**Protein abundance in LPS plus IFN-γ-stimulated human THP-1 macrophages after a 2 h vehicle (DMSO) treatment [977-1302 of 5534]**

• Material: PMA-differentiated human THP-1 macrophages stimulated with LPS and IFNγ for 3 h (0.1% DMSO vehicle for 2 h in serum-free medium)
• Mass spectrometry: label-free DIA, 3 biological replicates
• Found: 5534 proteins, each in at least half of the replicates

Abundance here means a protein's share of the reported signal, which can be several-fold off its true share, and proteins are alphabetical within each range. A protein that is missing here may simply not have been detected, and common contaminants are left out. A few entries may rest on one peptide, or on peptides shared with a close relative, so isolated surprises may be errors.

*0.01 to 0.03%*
{"Gene name": "ABHD14B", "Description": "Putative protein-lysine deacylase ABHD14B"}
{"Gene name": "ACAD9", "Description": "Complex I assembly factor ACAD9, mitochondrial"}
{"Gene name": "ACIN1", "Description": "Apoptotic chromatin condensation inducer in the nucleus"}
{"Gene name": "ACOT1", "Description": "Acyl-coenzyme A thioesterase 1"}
{"Gene name": "ACOT7", "Description": "Cytosolic acyl coenzyme A thioester hydrolase"}
{"Gene name": "ACOX1", "Description": "Peroxisomal acyl-coenzyme A oxidase 1"}
{"Gene name": "AK1", "Description": "Adenylate kinase isoenzyme 1"}
{"Gene name": "AK3", "Description": "GTP:AMP phosphotransferase AK3, mitochondrial"}
{"Gene name": "AP1M1", "Description": "AP-1 complex subunit mu-1"}
{"Gene name": "AP2A2", "Description": "AP-2 complex subunit alpha-2"}
{"Gene name": "AP3B1", "Description": "AP-3 complex subunit beta-1"}
{"Gene name": "AP3D1", "Description": "AP-3 complex subunit delta-1"}
{"Gene name": "ARHGAP45", "Description": "Rho GTPase-activating protein 45"}
{"Gene name": "ARHGEF1", "Description": "Rho guanine nucleotide exchange factor 1"}
{"Gene name": "ATAD3A", "Description": "ATPase family AAA domain-containing protein 3A"}
{"Gene name": "ATAD3B", "Description": "ATPase family AAA domain-containing protein 3B"}
{"Gene name": "ATG3", "Description": "Ubiquitin-like-conjugating enzyme ATG3"}
{"Gene name": "ATP2B1", "Description": "Plasma membrane calcium-transporting ATPase 1"}
{"Gene name": "ATP6V1H", "Description": "V-type proton ATPase subunit H"}
{"Gene name": "ATXN2L", "Description": "Ataxin-2-like protein"}
{"Gene name": "AVL9", "Description": "Late secretory pathway protein AVL9 homolog"}
{"Gene name": "BABAM1", "Description": "BRISC and BRCA1-A complex member 1"}
{"Gene name": "BLMH", "Description": "Bleomycin hydrolase"}
{"Gene name": "BST2", "Description": "Bone marrow stromal antigen 2"}
{"Gene name": "BZW2", "Description": "eIF5-mimic protein 1"}
{"Gene name": "CAB39", "Description": "Calcium-binding protein 39"}
{"Gene name": "CAPZA2", "Description": "F-actin-capping protein subunit alpha-2"}
{"Gene name": "CASP1", "Description": "Caspase-1"}
{"Gene name": "CAST", "Description": "Calpastatin"}
{"Gene name": "CBFB", "Description": "Core-binding factor subunit beta"}
{"Gene name": "CBX1", "Description": "Chromobox protein homolog 1"}
{"Gene name": "CD33", "Description": "Myeloid cell surface antigen CD33"}
{"Gene name": "CD40", "Description": "Tumor necrosis factor receptor superfamily member 5"}
{"Gene name": "CD47", "Description": "Leukocyte surface antigen CD47"}
{"Gene name": "CD63", "Description": "CD63 antigen"}
{"Gene name": "CD81", "Description": "CD81 antigen"}
{"Gene name": "CD99", "Description": "CD99 antigen"}
{"Gene name": "CDC5L", "Description": "Cell division cycle 5-like protein"}
{"Gene name": "CDK5RAP3", "Description": "CDK5 regulatory subunit-associated protein 3"}
{"Gene name": "CDK6", "Description": "Cyclin-dependent kinase 6"}
{"Gene name": "CENPF", "Description": "Centromere protein F"}
{"Gene name": "CEPT1", "Description": "Choline/ethanolaminephosphotransferase 1"}
{"Gene name": "CHID1", "Description": "Chitinase domain-containing protein 1"}
{"Gene name": "CHORDC1", "Description": "Cysteine and histidine-rich domain-containing protein 1"}
{"Gene name": "CISD2", "Description": "CDGSH iron-sulfur domain-containing protein 2"}
{"Gene name": "CLINT1", "Description": "Clathrin interactor 1"}
{"Gene name": "CMAS", "Description": "N-acylneuraminate cytidylyltransferase"}
{"Gene name": "COA6", "Description": "Cytochrome c oxidase assembly factor 6 homolog"}
{"Gene name": "COL6A1", "Description": "Collagen alpha-1(VI) chain"}
{"Gene name": "COX7A2", "Description": "Cytochrome c oxidase subunit 7A2, mitochondrial"}
{"Gene name": "CPPED1", "Description": "Serine/threonine-protein phosphatase CPPED1"}
{"Gene name": "CRKL", "Description": "Crk-like protein"}
{"Gene name": "CSNK2B", "Description": "Casein kinase II subunit beta"}
{"Gene name": "CTSA", "Description": "Lysosomal protective protein"}
{"Gene name": "CTSC", "Description": "Dipeptidyl peptidase 1"}
{"Gene name": "CXCL10", "Description": "C-X-C motif chemokine 10"}
{"Gene name": "CXCL9", "Description": "C-X-C motif chemokine 9"}
{"Gene name": "CYB5B", "Description": "Cytochrome b5 type B"}
{"Gene name": "CZIB", "Description": "CXXC motif containing zinc binding protein"}
{"Gene name": "DCK", "Description": "Deoxycytidine kinase"}
{"Gene name": "DDRGK1", "Description": "DDRGK domain-containing protein 1"}
{"Gene name": "DDX19B", "Description": "ATP-dependent RNA helicase DDX19B"}
{"Gene name": "DDX46", "Description": "Probable ATP-dependent RNA helicase DDX46"}
{"Gene name": "DEGS1", "Description": "Sphingolipid delta(4)-desaturase DES1"}
{"Gene name": "DNAJC5", "Description": "DnaJ homolog subfamily C member 5"}
{"Gene name": "DNASE2", "Description": "Deoxyribonuclease-2-alpha"}
{"Gene name": "DOCK10", "Description": "Dedicator of cytokinesis protein 10"}
{"Gene name": "DPM1", "Description": "Dolichol-phosphate mannosyltransferase subunit 1"}
{"Gene name": "DUSP12", "Description": "Dual specificity protein phosphatase 12"}
{"Gene name": "DUSP3", "Description": "Dual specificity protein phosphatase 3"}
{"Gene name": "ECI1", "Description": "Enoyl-CoA delta isomerase 1, mitochondrial"}
{"Gene name": "EHD1", "Description": "EH domain-containing protein 1"}
{"Gene name": "EI24", "Description": "Etoposide-induced protein 2.4 homolog"}
{"Gene name": "EIF2A", "Description": "Eukaryotic translation initiation factor 2A"}
{"Gene name": "EIF2AK2", "Description": "Interferon-induced, double-stranded RNA-activated protein kinase"}
{"Gene name": "EIF3E", "Description": "Eukaryotic translation initiation factor 3 subunit E"}
{"Gene name": "EIF5B", "Description": "Eukaryotic translation initiation factor 5B"}
{"Gene name": "ERO1A", "Description": "ERO1-like protein alpha"}
{"Gene name": "ETHE1", "Description": "Persulfide dioxygenase ETHE1, mitochondrial"}
{"Gene name": "EVI2B", "Description": "Protein EVI2B"}
{"Gene name": "EVL", "Description": "Ena/VASP-like protein"}
{"Gene name": "FAF2", "Description": "FAS-associated factor 2"}
{"Gene name": "FAH", "Description": "Fumarylacetoacetase"}
{"Gene name": "FILIP1L", "Description": "Filamin A-interacting protein 1-like"}
{"Gene name": "FMNL1", "Description": "Formin-like protein 1"}
{"Gene name": "FUBP3", "Description": "Far upstream element-binding protein 3"}
{"Gene name": "GAA", "Description": "Lysosomal alpha-glucosidase"}
{"Gene name": "GART", "Description": "Trifunctional purine biosynthetic protein adenosine-3"}
{"Gene name": "GBA1", "Description": "Lysosomal acid glucosylceramidase"}
{"Gene name": "GBP4", "Description": "Guanylate-binding protein 4"}
{"Gene name": "GDI1", "Description": "Rab GDP dissociation inhibitor alpha"}
{"Gene name": "GFUS", "Description": "GDP-L-fucose synthase"}
{"Gene name": "GMPS", "Description": "GMP synthase [glutamine-hydrolyzing]"}
{"Gene name": "GNG5", "Description": "Guanine nucleotide-binding protein G(I)/G(S)/G(O) subunit gamma-5"}
{"Gene name": "GORASP2", "Description": "Golgi reassembly-stacking protein 2"}
{"Gene name": "GRK2", "Description": "Beta-adrenergic receptor kinase 1"}
{"Gene name": "GRSF1", "Description": "G-rich sequence factor 1"}
{"Gene name": "GSTM3", "Description": "Glutathione S-transferase Mu 3"}
{"Gene name": "HAUS7", "Description": "HAUS augmin-like complex subunit 7"}
{"Gene name": "HCFC1", "Description": "Host cell factor 1"}
{"Gene name": "HDGFL2", "Description": "Hepatoma-derived growth factor-related protein 2"}
{"Gene name": "HDLBP", "Description": "Vigilin"}
{"Gene name": "HINT2", "Description": "Adenosine 5'-monophosphoramidase HINT2"}
{"Gene name": "HMGCL", "Description": "Hydroxymethylglutaryl-CoA lyase, mitochondrial"}
{"Gene name": "HMGCS1", "Description": "Hydroxymethylglutaryl-CoA synthase, cytoplasmic"}
{"Gene name": "HNRNPH3", "Description": "Heterogeneous nuclear ribonucleoprotein H3"}
{"Gene name": "IDH3B", "Description": "Isocitrate dehydrogenase [NAD] subunit beta, mitochondrial"}
{"Gene name": "IFIT2", "Description": "Interferon-induced protein with tetratricopeptide repeats 2"}
{"Gene name": "IGF2BP2", "Description": "Insulin-like growth factor 2 mRNA-binding protein 2"}
{"Gene name": "IGF2R", "Description": "Cation-independent mannose-6-phosphate receptor"}
{"Gene name": "IMPA1", "Description": "Inositol monophosphatase 1"}
{"Gene name": "JPT1", "Description": "Jupiter microtubule associated homolog 1"}
{"Gene name": "KPNA2", "Description": "Importin subunit alpha-1"}
{"Gene name": "KPNA3", "Description": "Importin subunit alpha-4"}
{"Gene name": "KPNA6", "Description": "Importin subunit alpha-7"}
{"Gene name": "LACTB", "Description": "Serine beta-lactamase-like protein LACTB, mitochondrial"}
{"Gene name": "LACTB2", "Description": "Endoribonuclease LACTB2"}
{"Gene name": "LETM1", "Description": "Mitochondrial proton/calcium exchanger protein"}
{"Gene name": "LPXN", "Description": "Leupaxin"}
{"Gene name": "LSM5", "Description": "U6 snRNA-associated Sm-like protein LSm5"}
{"Gene name": "LYPLAL1", "Description": "Lysophospholipase-like protein 1"}
{"Gene name": "MAP1S", "Description": "Microtubule-associated protein 1S"}
{"Gene name": "MAT2B", "Description": "Methionine adenosyltransferase 2 subunit beta"}
{"Gene name": "MFAP1", "Description": "Microfibrillar-associated protein 1"}
{"Gene name": "MGST2", "Description": "Microsomal glutathione S-transferase 2"}
{"Gene name": "MICAL1", "Description": "[F-actin]-monooxygenase MICAL1"}
{"Gene name": "MRPL43", "Description": "Large ribosomal subunit protein mL43"}
{"Gene name": "MVD", "Description": "Diphosphomevalonate decarboxylase"}
{"Gene name": "MVP", "Description": "Major vault protein"}
{"Gene name": "MYO6", "Description": "Unconventional myosin-VI"}
{"Gene name": "NCBP1", "Description": "Nuclear cap-binding protein subunit 1"}
{"Gene name": "NDUFA8", "Description": "NADH dehydrogenase [ubiquinone] 1 alpha subcomplex subunit 8"}
{"Gene name": "NENF", "Description": "Neudesin"}
{"Gene name": "NFKB1", "Description": "Nuclear factor NF-kappa-B p105 subunit"}
{"Gene name": "NHP2", "Description": "H/ACA ribonucleoprotein complex subunit 2"}
{"Gene name": "NLN", "Description": "Neurolysin, mitochondrial"}
{"Gene name": "NUMA1", "Description": "Nuclear mitotic apparatus protein 1"}
{"Gene name": "NUP160", "Description": "Nuclear pore complex protein Nup160"}
{"Gene name": "NUP210", "Description": "Nuclear pore membrane glycoprotein 210"}
{"Gene name": "NUP62", "Description": "Nuclear pore glycoprotein p62"}
{"Gene name": "OAS3", "Description": "2'-5'-oligoadenylate synthase 3"}
{"Gene name": "OGDH", "Description": "2-oxoglutarate dehydrogenase complex component E1"}
{"Gene name": "OPA1", "Description": "Dynamin-like GTPase OPA1, mitochondrial"}
{"Gene name": "PARVG", "Description": "Gamma-parvin"}
{"Gene name": "PBDC1", "Description": "Protein PBDC1"}
{"Gene name": "PCM1", "Description": "Pericentriolar material 1 protein"}
{"Gene name": "PDCD6", "Description": "Programmed cell death protein 6"}
{"Gene name": "PDHA1", "Description": "Pyruvate dehydrogenase E1 component subunit alpha, somatic form, mitochondrial"}
{"Gene name": "PFDN1", "Description": "Prefoldin subunit 1"}
{"Gene name": "PHF5A", "Description": "PHD finger-like domain-containing protein 5A"}
{"Gene name": "PICALM", "Description": "Phosphatidylinositol-binding clathrin assembly protein"}
{"Gene name": "PLEKHO2", "Description": "Pleckstrin homology domain-containing family O member 2"}
{"Gene name": "PLOD1", "Description": "Procollagen-lysine,2-oxoglutarate 5-dioxygenase 1"}
{"Gene name": "PMM2", "Description": "Phosphomannomutase 2"}
{"Gene name": "PNPO", "Description": "Pyridoxine-5'-phosphate oxidase"}
{"Gene name": "POLD1", "Description": "DNA polymerase delta catalytic subunit"}
{"Gene name": "POR", "Description": "NADPH--cytochrome P450 reductase"}
{"Gene name": "PRCC", "Description": "Proline-rich protein PRCC"}
{"Gene name": "PRKAR1A", "Description": "cAMP-dependent protein kinase type I-alpha regulatory subunit"}
{"Gene name": "PRMT5", "Description": "Protein arginine N-methyltransferase 5"}
{"Gene name": "PRPSAP2", "Description": "Phosphoribosyl pyrophosphate synthase-associated protein 2"}
{"Gene name": "PRRC2C", "Description": "Protein PRRC2C"}
{"Gene name": "PSAP", "Description": "Prosaposin"}
{"Gene name": "PSAT1", "Description": "Phosphoserine aminotransferase"}
{"Gene name": "PSMB2", "Description": "Proteasome subunit beta type-2"}
{"Gene name": "PSMB6", "Description": "Proteasome subunit beta type-6"}
{"Gene name": "PSMB9", "Description": "Proteasome subunit beta type-9"}
{"Gene name": "PSMC4", "Description": "26S proteasome regulatory subunit 6B"}
{"Gene name": "PSMD12", "Description": "26S proteasome non-ATPase regulatory subunit 12"}
{"Gene name": "PSMD8", "Description": "26S proteasome non-ATPase regulatory subunit 8"}
{"Gene name": "PSME3", "Description": "Proteasome activator complex subunit 3"}
{"Gene name": "PTPN7", "Description": "Tyrosine-protein phosphatase non-receptor type 7"}
{"Gene name": "PURB", "Description": "Transcriptional regulator protein Pur-beta"}
{"Gene name": "PYGB", "Description": "Glycogen phosphorylase, brain form"}
{"Gene name": "RAB21", "Description": "Ras-related protein Rab-21"}
{"Gene name": "RAB31", "Description": "Ras-related protein Rab-31"}
{"Gene name": "RAB7B", "Description": "Ras-related protein Rab-7b"}
{"Gene name": "RAB8B", "Description": "Ras-related protein Rab-8B"}
{"Gene name": "RAE1", "Description": "mRNA export factor RAE1"}
{"Gene name": "RANGAP1", "Description": "Ran GTPase-activating protein 1"}
{"Gene name": "RB1", "Description": "Retinoblastoma-associated protein"}
{"Gene name": "RBM39", "Description": "RNA-binding protein 39"}
{"Gene name": "RCSD1", "Description": "CapZ-interacting protein"}
{"Gene name": "RECQL", "Description": "ATP-dependent DNA helicase Q1"}
{"Gene name": "REL", "Description": "Proto-oncogene c-Rel"}
{"Gene name": "RENBP", "Description": "N-acylglucosamine 2-epimerase"}
{"Gene name": "RHOC", "Description": "Rho-related GTP-binding protein RhoC"}
{"Gene name": "RMDN1", "Description": "Regulator of microtubule dynamics protein 1"}
{"Gene name": "RP2", "Description": "Protein XRP2"}
{"Gene name": "RPE", "Description": "Ribulose-phosphate 3-epimerase"}
{"Gene name": "RPRD1B", "Description": "Regulation of nuclear pre-mRNA domain-containing protein 1B"}
{"Gene name": "RPS29", "Description": "Small ribosomal subunit protein uS14"}
{"Gene name": "RPS6KA1", "Description": "Ribosomal protein S6 kinase alpha-1"}
{"Gene name": "RRS1", "Description": "Ribosome biogenesis regulatory protein homolog"}
{"Gene name": "RSU1", "Description": "Ras suppressor protein 1"}
{"Gene name": "RTCA", "Description": "RNA 3'-terminal phosphate cyclase"}
{"Gene name": "RTRAF", "Description": "RNA transcription, translation and transport factor protein"}
{"Gene name": "SACM1L", "Description": "Phosphatidylinositol-3-phosphatase SAC1"}
{"Gene name": "SAFB2", "Description": "Scaffold attachment factor B2"}
{"Gene name": "SCCPDH", "Description": "Saccharopine dehydrogenase-like oxidoreductase"}
{"Gene name": "SEC16A", "Description": "Protein transport protein Sec16A"}
{"Gene name": "SERPINB8", "Description": "Serpin B8"}
{"Gene name": "SFXN1", "Description": "Sideroflexin-1"}
{"Gene name": "SGTA", "Description": "Small glutamine-rich tetratricopeptide repeat-containing protein alpha"}
{"Gene name": "SLAMF7", "Description": "SLAM family member 7"}
{"Gene name": "SLC2A5", "Description": "Solute carrier family 2, facilitated glucose transporter member 5"}
{"Gene name": "SLC39A7", "Description": "Zinc transporter SLC39A7"}
{"Gene name": "SMAP", "Description": "Small acidic protein"}
{"Gene name": "SMARCA5", "Description": "SWI/SNF-related matrix-associated actin-dependent regulator of chromatin subfamily A member 5"}
{"Gene name": "SNAP23", "Description": "Synaptosomal-associated protein 23"}
{"Gene name": "SNRNP200", "Description": "U5 small nuclear ribonucleoprotein 200 kDa helicase"}
{"Gene name": "SNRPF", "Description": "Small nuclear ribonucleoprotein F"}
{"Gene name": "SNX6", "Description": "Sorting nexin-6"}
{"Gene name": "SRP68", "Description": "Signal recognition particle subunit SRP68"}
{"Gene name": "SRRM1", "Description": "Serine/arginine repetitive matrix protein 1"}
{"Gene name": "SRSF11", "Description": "Serine/arginine-rich splicing factor 11"}
{"Gene name": "SRSF9", "Description": "Serine/arginine-rich splicing factor 9"}
{"Gene name": "STIM1", "Description": "Stromal interaction molecule 1"}
{"Gene name": "STK26", "Description": "Serine/threonine-protein kinase 26"}
{"Gene name": "STOM", "Description": "Stomatin"}
{"Gene name": "STRADA", "Description": "STE20-related kinase adapter protein alpha"}
{"Gene name": "SUCLA2", "Description": "Succinate--CoA ligase [ADP-forming] subunit beta, mitochondrial"}
{"Gene name": "TBC1D5", "Description": "TBC1 domain family member 5"}
{"Gene name": "TBCB", "Description": "Tubulin-folding cofactor B"}
{"Gene name": "TBL1XR1", "Description": "F-box-like/WD repeat-containing protein TBL1XR1"}
{"Gene name": "TCEA1", "Description": "Transcription elongation factor A protein 1"}
{"Gene name": "TEX264", "Description": "Testis-expressed protein 264"}
{"Gene name": "TIMM9", "Description": "Mitochondrial import inner membrane translocase subunit Tim9"}
{"Gene name": "TMED5", "Description": "Transmembrane emp24 domain-containing protein 5"}
{"Gene name": "TMED7", "Description": "Transmembrane emp24 domain-containing protein 7"}
{"Gene name": "TMEM109", "Description": "Voltage-gated monoatomic cation channel TMEM109"}
{"Gene name": "TMEM120A", "Description": "Transmembrane protein 120A"}
{"Gene name": "TMEM126A", "Description": "Transmembrane protein 126A"}
{"Gene name": "TMF1", "Description": "TATA element modulatory factor"}
{"Gene name": "TNFAIP8L2", "Description": "Tumor necrosis factor alpha-induced protein 8-like protein 2"}
{"Gene name": "TNS3", "Description": "Tensin-3"}
{"Gene name": "TPP2", "Description": "Tripeptidyl-peptidase 2"}
{"Gene name": "TRAF1", "Description": "TNF receptor-associated factor 1"}
{"Gene name": "TTC1", "Description": "Tetratricopeptide repeat protein 1"}
{"Gene name": "UBA2", "Description": "SUMO-activating enzyme subunit 2"}
{"Gene name": "UBFD1", "Description": "Ubiquitin domain-containing protein UBFD1"}
{"Gene name": "UBQLN2", "Description": "Ubiquilin-2"}
{"Gene name": "VAMP3", "Description": "Vesicle-associated membrane protein 3"}
{"Gene name": "VAPB", "Description": "Vesicle-associated membrane protein-associated protein B/C"}
{"Gene name": "VPS4A", "Description": "Vacuolar protein sorting-associated protein 4A"}
{"Gene name": "WDFY1", "Description": "WD repeat and FYVE domain-containing protein 1"}
{"Gene name": "XRCC1", "Description": "DNA repair protein XRCC1"}
{"Gene name": "YTHDF1", "Description": "YTH domain-containing family protein 1"}
{"Gene name": "ZMYND8", "Description": "MYND-type zinc finger-containing chromatin reader ZMYND8"}

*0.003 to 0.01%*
{"Gene": "ALDH1B1", "Protein": "Aldehyde dehydrogenase X, mitochondrial"}
{"Gene": "ANXA7", "Protein": "Annexin A7"}
{"Gene": "ARMT1", "Protein": "Damage-control phosphatase ARMT1"}
{"Gene": "BCAS2", "Protein": "Pre-mRNA-splicing factor SPF27"}
{"Gene": "BRD4", "Protein": "Bromodomain-containing protein 4"}
{"Gene": "BRI3BP", "Protein": "BRI3-binding protein"}
{"Gene": "BST1", "Protein": "ADP-ribosyl cyclase/cyclic ADP-ribose hydrolase 2"}
{"Gene": "CELF1", "Protein": "CUGBP Elav-like family member 1"}
{"Gene": "CHMP5", "Protein": "Charged multivesicular body protein 5"}
{"Gene": "CISD1", "Protein": "CDGSH iron-sulfur domain-containing protein 1"}
{"Gene": "CKB", "Protein": "Creatine kinase B-type"}
{"Gene": "CLNS1A", "Protein": "Methylosome subunit pICln"}
{"Gene": "COX6B1", "Protein": "Cytochrome c oxidase subunit 6B1"}
{"Gene": "CPSF1", "Protein": "Cleavage and polyadenylation specificity factor subunit 1"}
{"Gene": "CPSF7", "Protein": "Cleavage and polyadenylation specificity factor subunit 7"}
{"Gene": "CUL4B", "Protein": "Cullin-4B"}
{"Gene": "CYFIP1", "Protein": "Cytoplasmic FMR1-interacting protein 1"}
{"Gene": "DCTN2", "Protein": "Dynactin subunit 2"}
{"Gene": "DDX39A", "Protein": "ATP-dependent RNA helicase DDX39A"}
{"Gene": "DLAT", "Protein": "Dihydrolipoyllysine-residue acetyltransferase component of pyruvate dehydrogenase complex, mitochondrial"}
{"Gene": "DR1", "Protein": "Protein Dr1"}
{"Gene": "EIF3M", "Protein": "Eukaryotic translation initiation factor 3 subunit M"}
{"Gene": "EP400", "Protein": "E1A-binding protein p400"}
{"Gene": "ERAP1", "Protein": "Endoplasmic reticulum aminopeptidase 1"}
{"Gene": "ERMP1", "Protein": "Endoplasmic reticulum metallopeptidase 1"}
{"Gene": "GFM1", "Protein": "Elongation factor G, mitochondrial"}
{"Gene": "GLIPR2", "Protein": "Golgi-associated plant pathogenesis-related protein 1"}
{"Gene": "GLYR1", "Protein": "Cytokine-like nuclear factor N-PAC"}
{"Gene": "GMFB", "Protein": "Glia maturation factor beta"}
{"Gene": "GNL3", "Protein": "Guanine nucleotide-binding protein-like 3"}
{"Gene": "IFI35", "Protein": "Interferon-induced 35 kDa protein"}
{"Gene": "ILKAP", "Protein": "Integrin-linked kinase-associated serine/threonine phosphatase 2C"}
{"Gene": "INF2", "Protein": "Inverted formin-2"}
{"Gene": "IPO9", "Protein": "Importin-9"}
{"Gene": "IQGAP2", "Protein": "Ras GTPase-activating-like protein IQGAP2"}
{"Gene": "ITGB7", "Protein": "Integrin beta-7"}
{"Gene": "JAGN1", "Protein": "Protein jagunal homolog 1"}
{"Gene": "MAGT1", "Protein": "Dolichyl-diphosphooligosaccharide--protein glycosyltransferase subunit MAGT1"}
{"Gene": "MARS1", "Protein": "Methionine--tRNA ligase, cytoplasmic"}
{"Gene": "MICOS10", "Protein": "MICOS complex subunit MIC10"}
{"Gene": "MICOS13", "Protein": "MICOS complex subunit MIC13"}
{"Gene": "MOGS", "Protein": "Mannosyl-oligosaccharide glucosidase"}
{"Gene": "MSH2", "Protein": "DNA mismatch repair protein Msh2"}
{"Gene": "NCKAP1L", "Protein": "Nck-associated protein 1-like"}
{"Gene": "NIPSNAP3A", "Protein": "Protein NipSnap homolog 3A"}
{"Gene": "NUDT5", "Protein": "ADP-sugar pyrophosphatase"}
{"Gene": "NUP93", "Protein": "Nuclear pore complex protein Nup93"}
{"Gene": "PGAM5", "Protein": "Serine/threonine-protein phosphatase PGAM5, mitochondrial"}
{"Gene": "PPP1R7", "Protein": "Protein phosphatase 1 regulatory subunit 7"}
{"Gene": "PRKACA", "Protein": "cAMP-dependent protein kinase catalytic subunit alpha"}
{"Gene": "PRKAR2A", "Protein": "cAMP-dependent protein kinase type II-alpha regulatory subunit"}
{"Gene": "PSIP1", "Protein": "PC4 and SFRS1-interacting protein"}
{"Gene": "QARS1", "Protein": "Glutamine--tRNA ligase"}
{"Gene": "RAB27A", "Protein": "Ras-related protein Rab-27A"}
{"Gene": "RAB32", "Protein": "Ras-related protein Rab-32"}
{"Gene": "RIGI", "Protein": "Antiviral innate immune response receptor RIG-I"}
{"Gene": "RPA3", "Protein": "Replication protein A 14 kDa subunit"}
{"Gene": "SCAMP2", "Protein": "Secretory carrier-associated membrane protein 2"}
{"Gene": "SCAMP3", "Protein": "Secretory carrier-associated membrane protein 3"}
{"Gene": "SELENOF", "Protein": "Selenoprotein F"}
{"Gene": "SIRPA", "Protein": "Tyrosine-protein phosphatase non-receptor type substrate 1"}
{"Gene": "SMARCA2", "Protein": "SWI/SNF-related matrix-associated actin-dependent regulator of chromatin subfamily A member 2"}
{"Gene": "SPTBN1", "Protein": "Spectrin beta chain, non-erythrocytic 1"}
{"Gene": "SRP54", "Protein": "Signal recognition particle subunit SRP54"}
{"Gene": "SSR3", "Protein": "Translocon-associated protein subunit gamma"}
{"Gene": "STARD13", "Protein": "StAR-related lipid transfer protein 13"}
{"Gene": "STX16", "Protein": "Syntaxin-16"}
{"Gene": "TM9SF2", "Protein": "Transmembrane 9 superfamily member 2"}
{"Gene": "TMX3", "Protein": "Protein disulfide-isomerase TMX3"}
{"Gene": "TRMT10C", "Protein": "tRNA methyltransferase 10 homolog C"}
{"Gene": "UBE2K", "Protein": "Ubiquitin-conjugating enzyme E2 K"}
{"Gene": "UFL1", "Protein": "E3 UFM1-protein ligase 1"}
{"Gene": "USE1", "Protein": "Vesicle transport protein USE1"}
{"Gene": "VAC14", "Protein": "Protein VAC14 homolog"}
{"Gene": "VAV1", "Protein": "Proto-oncogene vav"}
{"Gene": "YKT6", "Protein": "Synaptobrevin homolog YKT6"}
{"Gene": "YLPM1", "Protein": "YLP motif-containing protein 1"}